ptsI (Phosphoenolpyruvate-protein phosphotransferase) in Staphylococcus aureus

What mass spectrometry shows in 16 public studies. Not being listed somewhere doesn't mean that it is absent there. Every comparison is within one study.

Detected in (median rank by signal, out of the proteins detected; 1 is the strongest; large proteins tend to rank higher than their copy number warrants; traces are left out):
cultured cells [rank 96 of 1200 (13 studies, middle half 63 to 140)]

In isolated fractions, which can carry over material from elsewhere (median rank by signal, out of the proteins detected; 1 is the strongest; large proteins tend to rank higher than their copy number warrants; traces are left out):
cultured cells, insoluble fraction [rank 64 of 600 (1 study)]
cultured cells, cytoplasm [rank 95 of 730 (1 study)]
cultured cells, culture medium [rank 140 of 950 (2 studies, 120 to 160)]

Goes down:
16 h vs 3 h of growth [secreted proteins from Staphylococcus aureus USA300 LAC cultures grown in TSB]: 3.2-fold (n=4)
growth in milk vs growth on BHI [Staphylococcus aureus JE2 (MRSA) cultures grown on agar]: 2.1-fold (n=5)
growth in milk vs growth on bovine serum [Staphylococcus aureus JE2 (MRSA) cultures grown on agar]: 1.9-fold (n=5)